== XP_003358655.1 (profilin-2 isoform X2) in Sus scrofa ==

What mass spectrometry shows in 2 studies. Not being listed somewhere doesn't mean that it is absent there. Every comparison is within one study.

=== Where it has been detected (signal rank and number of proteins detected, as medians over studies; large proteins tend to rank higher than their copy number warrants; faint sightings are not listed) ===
* muscle satellite cells	no. 620 of 2700 (1 study)
* skeletal muscle	no. 840 of 2100 (1 study)
* triceps brachii muscle	no. 650 of 950 (1 study)